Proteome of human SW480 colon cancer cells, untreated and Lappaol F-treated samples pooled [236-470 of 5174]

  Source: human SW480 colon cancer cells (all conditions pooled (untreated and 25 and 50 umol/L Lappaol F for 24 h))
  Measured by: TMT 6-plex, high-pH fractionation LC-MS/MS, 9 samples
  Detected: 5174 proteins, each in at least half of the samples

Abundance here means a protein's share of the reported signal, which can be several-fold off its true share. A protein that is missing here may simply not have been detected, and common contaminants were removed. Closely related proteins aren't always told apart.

| rank | symbol | amount (%) |
| --- | --- | --- |
| 236 | EIF5B | 0.072 |
| 237 | SRSF1 | 0.072 |
| 238 | XPO1 | 0.071 |
| 239 | LTA4H | 0.071 |
| 240 | RPA1 | 0.071 |
| 241 | DDX17 | 0.071 |
| 242 | KPNA2 | 0.071 |
| 243 | DDB1 | 0.07 |
| 244 | SF3B2 | 0.07 |
| 245 | SMC1A | 0.07 |
| 246 | CSE1L | 0.07 |
| 247 | MCM5 | 0.07 |
| 248 | USP7 | 0.07 |
| 249 | PDCD6IP | 0.07 |
| 250 | TAGLN2 | 0.069 |
| 251 | RPS12 | 0.069 |
| 252 | FUS | 0.069 |
| 253 | CAD | 0.068 |
| 254 | CACYBP | 0.068 |
| 255 | PPP2R1A | 0.068 |
| 256 | YARS1 | 0.068 |
| 257 | TUBA1C | 0.068 |
| 258 | YWHAH | 0.068 |
| 259 | RPS8 | 0.068 |
| 260 | SF3B3 | 0.067 |
| 261 | RPS19 | 0.067 |
| 262 | MATR3 | 0.067 |
| 263 | MCM7 | 0.067 |
| 264 | RPL7 | 0.067 |
| 265 | HNRNPK | 0.067 |
| 266 | PSMC2 | 0.067 |
| 267 | RAN | 0.067 |
| 268 | RAB1A | 0.066 |
| 269 | HMGB2 | 0.066 |
| 270 | DHX30 | 0.066 |
| 271 | ACIN1 | 0.066 |
| 272 | PSAT1 | 0.066 |
| 273 | MCM2 | 0.066 |
| 274 | TALDO1 | 0.066 |
| 275 | SMCHD1 | 0.066 |
| 276 | EIF3E | 0.066 |
| 277 | GMPS | 0.066 |
| 278 | PDS5A | 0.065 |
| 279 | COPG1 | 0.065 |
| 280 | CLIC1 | 0.065 |
| 281 | PDCD11 | 0.065 |
| 282 | PGD | 0.065 |
| 283 | ACTN1 | 0.065 |
| 284 | ETFA | 0.065 |
| 285 | RPLP0/RPLP0P6 | 0.065 |
| 286 | IDH1 | 0.064 |
| 287 | PEBP1 | 0.064 |
| 288 | YWHAQ | 0.064 |
| 289 | PSMD1 | 0.064 |
| 290 | RPS10/RPS10P5 | 0.064 |
| 291 | ATIC | 0.064 |
| 292 | ITGB4 | 0.064 |
| 293 | TCOF1 | 0.064 |
| 294 | H2BC21/H2BC3/H2BC17/… | 0.064 |
| 295 | SRP68 | 0.063 |
| 296 | GARS1 | 0.063 |
| 297 | PSMD3 | 0.063 |
| 298 | ARCN1 | 0.063 |
| 299 | EIF2S3/EIF2S3B | 0.063 |
| 300 | PSMC6 | 0.062 |
| 301 | GEMIN5 | 0.062 |
| 302 | RBM14 | 0.061 |
| 303 | AP2A1 | 0.061 |
| 304 | HARS1 | 0.061 |
| 305 | HNRNPR | 0.061 |
| 306 | CLUH | 0.061 |
| 307 | PRPF6 | 0.061 |
| 308 | HECTD1 | 0.061 |
| 309 | RPS11 | 0.061 |
| 310 | USO1 | 0.06 |
| 311 | PSMC5 | 0.06 |
| 312 | MCM6 | 0.06 |
| 313 | FAT1 | 0.06 |
| 314 | EFHD2 | 0.06 |
| 315 | WDR1 | 0.06 |
| 316 | PRKCSH | 0.06 |
| 317 | ITGB1 | 0.06 |
| 318 | RPL23A | 0.06 |
| 319 | NOLC1 | 0.06 |
| 320 | ESF1 | 0.06 |
| 321 | RPL13 | 0.06 |
| 322 | ANXA3 | 0.059 |
| 323 | DNAJC7 | 0.059 |
| 324 | TES | 0.059 |
| 325 | PPIB | 0.059 |
| 326 | GOT2 | 0.059 |
| 327 | HSPB1 | 0.059 |
| 328 | ACACA | 0.059 |
| 329 | FUBP1 | 0.059 |
| 330 | PRMT1 | 0.059 |
| 331 | TPM4 | 0.059 |
| 332 | EIF4B | 0.059 |
| 333 | AIFM1 | 0.059 |
| 334 | ALDH9A1 | 0.058 |
| 335 | GOLGB1 | 0.058 |
| 336 | EIF4A3 | 0.058 |
| 337 | GTF2I | 0.058 |
| 338 | DDX18 | 0.057 |
| 339 | VDAC2 | 0.057 |
| 340 | SMARCA5 | 0.057 |
| 341 | ADAR | 0.057 |
| 342 | PUF60 | 0.057 |
| 343 | EIF2S1 | 0.057 |
| 344 | RRM1 | 0.057 |
| 345 | RDX | 0.057 |
| 346 | ACADVL | 0.057 |
| 347 | PYGB | 0.057 |
| 348 | SLC25A5 | 0.057 |
| 349 | NASP | 0.057 |
| 350 | XRN2 | 0.057 |
| 351 | DDX1 | 0.057 |
| 352 | VDAC1 | 0.057 |
| 353 | ERH | 0.057 |
| 354 | PRRC2C | 0.057 |
| 355 | TNPO1 | 0.056 |
| 356 | KIF4A/KIF4B | 0.056 |
| 357 | EEA1 | 0.056 |
| 358 | TMPO | 0.056 |
| 359 | NOP2 | 0.056 |
| 360 | TCEA1 | 0.056 |
| 361 | NAT10 | 0.056 |
| 362 | UGGT1 | 0.056 |
| 363 | LASP1 | 0.056 |
| 364 | MYBBP1A | 0.056 |
| 365 | MYO1C | 0.056 |
| 366 | LRBA | 0.055 |
| 367 | QARS1 | 0.055 |
| 368 | SERBP1 | 0.055 |
| 369 | KLC1 | 0.055 |
| 370 | PCNA | 0.055 |
| 371 | IARS1 | 0.055 |
| 372 | NARS1 | 0.055 |
| 373 | PSMA6 | 0.055 |
| 374 | MDH1 | 0.055 |
| 375 | PSMC1 | 0.054 |
| 376 | CAPRIN1 | 0.054 |
| 377 | CKAP4 | 0.054 |
| 378 | MYH10 | 0.054 |
| 379 | ATXN2L | 0.054 |
| 380 | SAFB | 0.054 |
| 381 | SNRPD2 | 0.054 |
| 382 | EIF4G2 | 0.054 |
| 383 | ELAC2 | 0.054 |
| 384 | PSMD13 | 0.054 |
| 385 | NUP98 | 0.054 |
| 386 | VARS1 | 0.053 |
| 387 | EIF2S2 | 0.053 |
| 388 | RPN1 | 0.053 |
| 389 | SRRT | 0.053 |
| 390 | RCC2 | 0.053 |
| 391 | PRPF40A | 0.053 |
| 392 | HSD17B4 | 0.053 |
| 393 | DDX39B | 0.053 |
| 394 | PSAP | 0.053 |
| 395 | SSB | 0.053 |
| 396 | SART3 | 0.052 |
| 397 | OAT | 0.052 |
| 398 | ERP29 | 0.052 |
| 399 | CHORDC1 | 0.052 |
| 400 | ANXA6 | 0.052 |
| 401 | IDE | 0.052 |
| 402 | SHTN1 | 0.052 |
| 403 | STAU1 | 0.052 |
| 404 | UBE2O | 0.052 |
| 405 | CCAR2 | 0.052 |
| 406 | ACTR3 | 0.051 |
| 407 | COPB1 | 0.051 |
| 408 | ANXA11 | 0.051 |
| 409 | SF3A1 | 0.051 |
| 410 | PHB1 | 0.051 |
| 411 | MCM4 | 0.051 |
| 412 | SEPTIN7 | 0.051 |
| 413 | ATP5F1C | 0.051 |
| 414 | THOP1 | 0.051 |
| 415 | PTBP1 | 0.051 |
| 416 | FARSB | 0.051 |
| 417 | RPL19 | 0.051 |
| 418 | PPP1CA | 0.051 |
| 419 | DNAJA1 | 0.05 |
| 420 | HSPA4L | 0.05 |
| 421 | PSMD12 | 0.05 |
| 422 | CORO1C | 0.05 |
| 423 | UBR4 | 0.05 |
| 424 | GTPBP4 | 0.05 |
| 425 | PARK7 | 0.05 |
| 426 | SUPT6H | 0.05 |
| 427 | U2SURP | 0.05 |
| 428 | PAK2 | 0.05 |
| 429 | RPL10A | 0.05 |
| 430 | NOP56 | 0.05 |
| 431 | ATAD3A | 0.05 |
| 432 | MYO6 | 0.05 |
| 433 | SMC2 | 0.049 |
| 434 | SUGT1 | 0.049 |
| 435 | PHB2 | 0.049 |
| 436 | PLIN3 | 0.049 |
| 437 | PCBP1 | 0.049 |
| 438 | HNRNPUL1 | 0.049 |
| 439 | PRDX2 | 0.049 |
| 440 | TP53BP1 | 0.049 |
| 441 | STOML2 | 0.049 |
| 442 | BCAP31 | 0.049 |
| 443 | PDHB | 0.049 |
| 444 | SUCLG2 | 0.049 |
| 445 | CTTN | 0.048 |
| 446 | RRS1 | 0.048 |
| 447 | HEATR1 | 0.048 |
| 448 | PNN | 0.048 |
| 449 | RPS9 | 0.048 |
| 450 | CNOT1 | 0.048 |
| 451 | PSMA4 | 0.048 |
| 452 | AP3B1 | 0.048 |
| 453 | ACTR2 | 0.048 |
| 454 | AFG3L2 | 0.048 |
| 455 | RBM28 | 0.048 |
| 456 | MYL6 | 0.048 |
| 457 | CTNNB1 | 0.048 |
| 458 | PRDX6 | 0.048 |
| 459 | RPL10 | 0.047 |
| 460 | IGF2BP3 | 0.047 |
| 461 | ANXA7 | 0.047 |
| 462 | RPL30 | 0.047 |
| 463 | ALDH18A1 | 0.047 |
| 464 | SNRNP70 | 0.047 |
| 465 | TRIP12 | 0.047 |
| 466 | DSG2 | 0.047 |
| 467 | PSMC4 | 0.047 |
| 468 | GBF1 | 0.047 |
| 469 | HUWE1 | 0.047 |
| 470 | HCFC1 | 0.047 |